# Parvb, Beta-parvin in Mus musculus

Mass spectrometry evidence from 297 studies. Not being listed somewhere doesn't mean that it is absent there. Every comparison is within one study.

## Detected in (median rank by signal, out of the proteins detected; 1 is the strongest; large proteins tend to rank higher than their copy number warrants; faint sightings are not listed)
- liver sinusoidal endothelial cells — rank 560 of 6500 (1 study)
- glomerular endothelial cells — rank 450 of 4000 (1 study)
- brain endothelial cells — rank 440 of 3100 (7 studies, 220 to 1300)
- peritoneal macrophages — rank 870 of 6800 (1 study)
- heart endothelial cells — rank 330 of 820 (1 study)
- liver endothelial cells — rank 760 of 4100 (1 study)
- skeletal muscle endothelial cells — rank 370 of 810 (1 study)
- diaphragm — rank 1100 of 6100 (1 study)
- bEnd.3 cells — rank 1100 of 5300 (2 studies, 370 to 1800)
- cardiomyocytes — rank 950 of 3900 (2 studies, 410 to 1500)
- cultured microglia — rank 1300 of 7000 (1 study)
- heart infarct border zone — rank 880 of 2900 (1 study)
- lung endothelial cells — rank 500 of 900 (1 study)
- spleen — rank 1400 of 7000 (10 studies, middle half 1100 to 1800)
- forearm bone — rank 1400 of 6400 (1 study)
- muscle-tendon junction — rank 1000 of 3400 (1 study)
- heart left ventricle — rank 940 of 2900 (7 studies, 510 to 1600)
- forebrain — rank 1500 of 7600 (1 study)
- kidney glomerulus — rank 1700 of 8800 (1 study)
- colon — rank 1800 of 9400 (2 studies, 1200 to 2500)
- muscle stem cells — rank 1600 of 6900 (1 study)
- left ventricle — rank 1300 of 4800 (5 studies, 870 to 2000)
- glomeruli — rank 1900 of 9700 (1 study)
- iKras PDAC cells — rank 1400 of 5100 (1 study)
- bone marrow — rank 1600 of 6200 (3 studies, 1100 to 1700)
- C2C12 cells — rank 1600 of 6100 (2 studies, 1500 to 1700)
- tendon — rank 1200 of 3600 (1 study)
- right ventricle — rank 1400 of 4800 (4 studies, 1300 to 2000)
- flexor digitorum brevis muscle — rank 850 of 1700 (1 study)
- extensor digitorum longus muscle — rank 1200 of 3400 (2 studies, 1000 to 1500)
- calvaria — rank 1500 of 4600 (1 study)
- heart — rank 1300 of 3600 (33 studies, middle half 940 to 1500)
- lung — rank 1600 of 5400 (20 studies, middle half 1400 to 1800)
- femur — rank 1800 of 6200 (1 study)
- bone marrow-derived macrophages — rank 1800 of 6100 (9 studies, middle half 1400 to 2300)
- right atrium — rank 1700 of 5500 (2 studies, 1400 to 2000)
- peritoneal exudate cells — rank 1600 of 4700 (1 study)
- blood basophils — rank 1400 of 3700 (1 study)
- B16 cells — rank 1700 of 5600 (1 study)
- left atrium — rank 1700 of 5300 (2 studies, 1500 to 1900)
- LLC cells — rank 1800 of 5500 (1 study)
- quadriceps muscle — rank 1400 of 3100 (3 studies, 910 to 1500)
- muscle satellite cells — rank 1300 of 2700 (1 study)
- peritoneal mast cells — rank 1700 of 4700 (1 study)
- immortalized macrophages — rank 1700 of 4900 (1 study)
- splenic red pulp macrophages — rank 2000 of 6400 (1 study)
- blood myeloid cells — rank 1900 of 6000 (1 study)
- MutuDC cells — rank 2000 of 6400 (1 study)
- lung adenocarcinoma cells — rank 1900 of 5500 (1 study)
- reticulocytes — rank 1100 of 2000 (1 study)
- soleus muscle — rank 1700 of 4500 (6 studies, 990 to 2100)
- preosteoclasts — rank 1900 of 5600 (1 study)
- skeletal muscle — rank 1600 of 3700 (10 studies, middle half 1300 to 2100)
- cerebral microvessels — rank 1300 of 2300 (1 study)
- ML-1 cells — rank 2200 of 7000 (1 study)
- primary myoblasts — rank 2000 of 6000 (1 study)
- blood plasma — rank 1100 of 1700 (2 studies, 610 to 1600)
- gonadal white adipocytes — rank 2300 of 7600 (1 study)
- adipose tissue — rank 2100 of 6500 (1 study)
- glomerulus — rank 2000 of 5100 (4 studies, 1600 to 3400)
- pelvis — rank 2200 of 6100 (1 study)
- bone marrow-derived macrophages (Mus musculus with Mycobacterium avium) — rank 1300 of 2100 (1 study)
- BV-2 cells — rank 2200 of 6200 (3 studies, 2100 to 2600)
- CGR8 cells — rank 2200 of 6000 (1 study)
- immortalized bone marrow-derived macrophages — rank 2000 of 4800 (2 studies)
- synovial fluid cells — rank 1600 of 3100 (1 study)
- spinal cord macrophages — rank 2700 of 8400 (1 study)
- gastrocnemius muscle — rank 1900 of 4100 (3 studies, 1300 to 2400)
- osteoclasts — rank 1700 of 3400 (1 study)
- peripheral nerve — rank 1600 of 2900 (1 study)
- muscle — rank 1800 of 3500 (2 studies, 1600 to 2000)
- tibialis anterior muscle — rank 1500 of 2400 (2 studies, 1200 to 1800)
- IMG microglial cells — rank 2700 of 7700 (2 studies, 2400 to 3100)
- C2C12 myotubes — rank 1900 of 3700 (4 studies, 1600 to 2100)
- visceral adipose tissue — rank 3000 of 8700 (1 study)
- circle of Willis — rank 2000 of 4000 (1 study)
- epididymal white adipose tissue — rank 2600 of 6200 (3 studies, 1600 to 3300)
- subcutaneous adipose tissue — rank 3100 of 8700 (1 study)
- bone marrow inflammatory monocytes — rank 2700 of 6700 (1 study)
- pluripotent stem cells — rank 2800 of 7000 (1 study)
- rectus femoris muscle — rank 1700 of 2700 (1 study)
- brown adipose tissue — rank 2600 of 6000 (5 studies, 1500 to 2900)
- colon (Mus musculus with Citrobacter rodentium) — rank 2400 of 4700 (1 study)
- RAW264.7 cells (Mus musculus with Streptococcus suis) — rank 1800 of 2800 (1 study)
- cortical GFP-negative cells — rank 2000 of 3200 (1 study)
- dorsal root ganglion — rank 3300 of 8800 (2 studies, 2800 to 3800)
- thoracic aorta — rank 3200 of 7900 (1 study)
- mammary tumor cells — rank 1900 of 2700 (1 study)
- cardiac outflow tract — rank 2900 of 6200 (1 study)
- alveolar macrophages — rank 2300 of 4000 (1 study)
- RAW264.7 cells — rank 2700 of 5300 (3 studies, 2300 to 3200)
- fibroblasts — rank 3300 of 7900 (1 study)
- liver-recruited macrophages — rank 2500 of 4600 (1 study)
- embryonic fibroblasts — rank 3100 of 6900 (9 studies, middle half 2100 to 4000)
- kidney — rank 3000 of 6300 (10 studies, middle half 2700 to 3500)
- midbrain — rank 2700 of 5100 (1 study)
- cancer-associated fibroblasts — rank 2900 of 5500 (1 study)
- N9 microglia — rank 3100 of 6300 (1 study)
- pancreatic cancer cells — rank 3300 of 7100 (1 study)
- NIH-3T3 cells — rank 3100 of 6200 (4 studies, 2600 to 3800)
- subcutaneous white adipose tissue — rank 3400 of 7100 (2 studies, 3200 to 3500)
- gonadal adipose tissue — rank 3300 of 6400 (1 study)
- colon epithelial cells — rank 2800 of 4700 (1 study)
- small cell lung cancer cells — rank 3200 of 5700 (1 study)
- embryonic stem cells — rank 3100 of 5500 (18 studies, middle half 2500 to 3400)
- testis — rank 4000 of 8900 (2 studies, 3500 to 4500)
- embryo head — rank 3700 of 7400 (1 study)
- NSC-34 cells — rank 3400 of 6300 (1 study)
- liver — rank 3400 of 6000 (31 studies, middle half 2700 to 3900)
- microglia — rank 3600 of 6700 (4 studies, 1700 to 3700)
- B16-F10 cells — rank 3700 of 7400 (1 study)
- lung tumor — rank 3100 of 5000 (2 studies, 2700 to 3500)
- Neuro-2a cells — rank 3700 of 7200 (2 studies, 3500 to 3900)
- hippocampus — rank 3600 of 6500 (3 studies, 3500 to 4500)
- brain — rank 3700 of 6900 (6 studies, 3400 to 5500)
- ovary — rank 3500 of 5900 (1 study)
- striatum — rank 3500 of 5800 (2 studies, 2700 to 4300)
- J774A.1 cells — rank 3600 of 5900 (1 study)
- cortical astrocytes — rank 3800 of 6500 (1 study)
- CD8+ T cells — rank 4100 of 7700 (2 studies, 3100 to 5200)
- gastruloids — rank 3400 of 5000 (1 study)
- spinal cord — rank 4100 of 6900 (1 study)
- embryo — rank 3800 of 5700 (1 study)
- mast cells — rank 4100 of 6600 (1 study)
- CD4+ T cells — rank 4300 of 7100 (3 studies, 430 to 4600)
- sciatic nerve — rank 4200 of 6700 (4 studies, 880 to 4300)
- hypothalamus — rank 4100 of 6300 (2 studies, 3800 to 4300)
- hematopoietic progenitor cells — rank 4200 of 6600 (1 study)
- cerebral cortex — rank 4600 of 7800 (2 studies, 4400 to 4800)
- tenocytes — rank 4200 of 6200 (1 study)
- paw skin — rank 4400 of 6900 (2 studies, 3900 to 5000)
- pancreas — rank 4700 of 7400 (2 studies, 4000 to 5400)
- stomach — rank 5400 of 7700 (1 study)
- thalamus — rank 5700 of 8800 (1 study)
- mammary xenograft tumor (Homo sapiens with Mus musculus) — rank 5600 of 8100 (1 study)

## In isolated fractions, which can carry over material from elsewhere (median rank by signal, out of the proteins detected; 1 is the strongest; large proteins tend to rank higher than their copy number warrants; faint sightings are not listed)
- brain microvessels, microvascular fragments — rank 320 of 9100 (1 study)
- Melan-A cells, extracellular vesicles — rank 150 of 830 (1 study)
- C2C12 cells, extracellular vesicles — rank 160 of 540 (1 study)
- lung, nuclear extract — rank 660 of 7400 (1 study)
- heart, mitochondria — rank 530 of 2000 (1 study)
- embryonic stem cells, chromatin — rank 1100 of 7900 (1 study)
- brain endothelial cells, extracellular vesicles — rank 900 of 4900 (1 study)
- heart left ventricle, soluble fraction — rank 960 of 3800 (1 study)
- gastrocnemius muscle, soluble fraction — rank 1100 of 4300 (1 study)
- C2C12 cells, cytoplasm — rank 1500 of 6900 (1 study)
- embryonic stem cells, nucleus — rank 1200 of 4900 (2 studies, 780 to 1700)

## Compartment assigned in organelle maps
- plasma membrane — E14TG2a cells

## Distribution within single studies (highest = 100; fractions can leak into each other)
- glomerular endothelial cells 100
- lung 100, spleen 7
- cultured microglia 100, BV-2 cells 33, microglia 6
- lung 100, spleen 98, bone marrow 94, heart 42, down to stomach 10
- dorsal root ganglion 100, paw skin 56, sciatic nerve 49, dorsal spinal cord 31

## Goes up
- activated vs naive, in primary B cells from mouse lymph nodes: quantified only in Activated control (n=3)
- anti-IgM + anti-CD40 + IL-4 (40 h) vs naive, in B cells purified from lymph nodes of adult C57BL/6 mice: quantified only in IgM + CD40 + IL-4 (n=3)
- anti-IgM + IL-4 (40 h) vs naive, in B cells purified from lymph nodes of adult C57BL/6 mice: quantified only in IgM + IL-4 (n=3)
- Compound 27 Elovl1 inhibitor (5 days) vs vehicle, in cytoplasmic fraction of bone marrow cells from INR leukemic mice co-cultured with bone marrow endothelial cells: 3.1x (n=3)
- Compound 27 Elovl1 inhibitor (7 days) vs vehicle, in membrane fraction of bone marrow cells from INR leukemic mice co-cultured with bone marrow endothelial cells: 2.9x (n=3)
- 2iL to serum/LIF for 1 day vs 2iL, in mouse E14Tg2a embryonic stem cells: 1.6x (n=3)
- 50 nM rapamycin (40 h) vs DMSO in Ctu1 knockout cells, in mouse EPP2 pancreatic cancer cells with doxycycline-induced Cas9: 1.6x (n=5)
- GLP-1RA vs vehicle, in hypothalamus of male diet-induced obese C57BL/6J mice: 1.6x (n=5)
- GLP-1RA/tesaglitazar conjugate vs vehicle, in hypothalamus of male diet-induced obese C57BL/6J mice: 1.9x (n=5)
- 4 weeks vs 1 week of age, in kidney of C57BL/6J mice: 1.5x (n=10)
- Slc6a6 (TauT) knockout vs wild type, in Lin-negative leukemia stem cells sorted from spleens of leukemic mice: 2.1x (n=5)
- low arginine vs normal arginine medium, both with DMSO, in mouse MBEC4 brain microvascular endothelial cells: 1.6x (n=3)
- low arginine vs normal arginine medium, both with GCN2iB, in mouse MBEC4 brain microvascular endothelial cells: 1.6x (n=3)
- valinomycin with oleic acid vs valinomycin alone, in mouse NIH-3T3 fibroblasts: quantified only in Valinomycin + oleic acid (n=3)
- Erk1 R84S vs wild-type Erk1, day 3, in NIH3T3 mouse fibroblast stable clones expressing human Erk1: 1.8x (n=3)
- Erk1 R84H vs wild-type Erk1, day 3, in NIH3T3 mouse fibroblast stable clones expressing human Erk1: 1.8x (n=3)

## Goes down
- rapamycin vs no rapamycin, both with anti-IgM + anti-CD40 + IL-4, in primary B cells from mouse lymph nodes, activated in culture: quantified only in IgM+CD40+IL-4 (n=3)
- sorafenib vs DMSO, in C2C12 mouse myotubes: 2x (n=3)
- 24 h starvation vs untreated, in cultured Kras-driven mouse cancer cells (PMXS vector control line): 1.3x (n=3)
- CYLD-deficient vs wild-type, day 3 of reprogramming, in mouse embryonic fibroblasts and early iPSC colonies during reprogramming with Yamanaka factors: 2x (n=3)
- 48 h of epiblast-like cell induction vs untreated, in mouse embryonic stem cells (E14TG2a) differentiated towards epiblast-like cells: 2.2x (n=4)
- 72 h of epiblast-like cell induction vs untreated, in mouse embryonic stem cells (E14TG2a) differentiated towards epiblast-like cells: 2.3x (n=4)
- epiblast-like stem cells (72 h) vs 2iL ground state, in mouse E14Tg2a embryonic stem cells: 2.5x (n=3)
- epiblast-like cells (48 h differentiation) vs naive embryonic stem cells, both wild type, in epiblast-like cells differentiated for 48 h from mouse J1 embryonic stem cells vs naive mouse J1 embryonic stem cells cultured in 2i/LIF: 2.8x (n=3)
- 48 h vs 0 h, in mouse embryonic stem cell-derived gastruloids: 3.3x (n=3)
- 72 h vs 0 h, in mouse embryonic stem cell-derived gastruloids: quantified only in 0 h (n=3)
- 96 h vs 0 h, in mouse embryonic stem cell-derived gastruloids: quantified only in 0 h (n=3)
- 120 h vs 0 h, in mouse embryonic stem cell-derived gastruloids: quantified only in 0 h (n=3)
- LPS (24 h) vs untreated, in immortalized mouse macrophages (wild type): 1.6x (n=3)
- hepatocyte Tsc1 knockout vs wild type, in livers of adult female mice after 24 h fasting: 1.3x (n=4)
- hepatocyte Tsc1 knockout with RagA GTP vs wild type, in livers of adult female mice after 24 h fasting: 1.7x (n=4)
- bleomycin-induced fibrosis at day 28 vs healthy day 0, in lung tissue of mice: 1.6x (n=4)
- bleomycin vs saline, in Vcan heterozygous mice, in lung tissue of mice: 1.8x (n=3)
- bleomycin (21 days) vs PBS, in wild type, in lung of adult C57BL/6J mice: 1.4x (n=3)
- Ndufs4 knockout vs non-targeting control, in allograft tumors of mouse melanoma cells grown in C57BL/6 mice: 1.4x (n=4)
- CpG vs mock, in MutuDC dendritic cell line from mouse: 1.7x (n=3)
- Maea conditional knockout vs wild type, in sorted blood reticulocytes of mice: 1.4x (n=3)

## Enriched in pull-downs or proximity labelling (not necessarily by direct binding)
- BirA*-ILK proximity labelling vs BirA* control, in streptavidin pull-downs of biotinylated proteins from mouse im-PSC-C2 pancreatic fibroblasts: quantified only in ILK bait (n=3)
- BirA*-PINCH proximity labelling vs BirA* control, in streptavidin pull-downs of biotinylated proteins from mouse im-PSC-C2 pancreatic fibroblasts: quantified only in PINCH bait (n=3)

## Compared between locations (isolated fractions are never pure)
- MoVes vs small EVs, in extracellular vesicles from mouse 4T1 breast cancer cells: 3.7x lower (n=3)
- isolated brain endothelial cells vs full brain tissue, in Mus musculus: 21x higher (n=4)
- cTECs vs mTECs, in Mus musculus: 3.2x higher (n=3)
- dorsal spinal cord vs dorsal root ganglia, in Mus musculus: 3.2x lower (n=6)
- cranial vs spinal motor neurons, both untreated at 0 h, in Mus musculus: 1.7x higher (n=2)
- kidney vs brain, in Mus musculus: 1.5x higher (n=2)
- kidney vs liver, ZT4, in Mus musculus nuclear extract: 1.9x higher (n=3)
- liver vs brain, in Mus musculus: 1.6x higher (n=2)
- liver vs brain, in Mus musculus: 1.3x higher (n=2)
- lung vs kidney, in Mus musculus: quantified only in lung (n=3)
- lung vs liver, ZT7, in Mus musculus nuclear extract: 11x higher (n=3)
- lung vs liver, ZT10, in Mus musculus nuclear extract: 21x higher (n=3)
- mesangial cells vs endothelial cells, in Mus musculus: quantified only in endothelial (n=5)
- podocytes vs endothelial cells, in Mus musculus: 38x lower (n=5)

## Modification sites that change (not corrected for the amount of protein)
- S8 phosphorylation (Q9ES46): enalapril and metoprolol vs saline, in sham-operated mice, in left ventricle tissue of adult mice: 1.6x higher (n=6)
- S8 phosphorylation (Q9ES46): day 3 vs day 1 after plating, wild-type Erk1, in mouse NIH3T3 cell clones stably expressing human Erk1: 2.6x lower (n=3)
- S8 phosphorylation (Q9ES46): day 3 vs day 1 after plating, Erk1 R84H, in mouse NIH3T3 cell clones stably expressing human Erk1: 2.1x lower (n=3)
- S8 phosphorylation (Q9ES46): Fgfr2 lacking exon 18 overexpression vs GFP, in mouse NMuMG mammary epithelial cells stably expressing the indicated construct: 1.9x higher (n=4)
- S8 phosphorylation (Q9ES46): Fgfr2 lacking exon 18 fused to Bicc1 vs full-length Fgfr2 fused to Bicc1, in mouse NMuMG mammary epithelial cells stably expressing the indicated construct: 1.6x higher (n=3)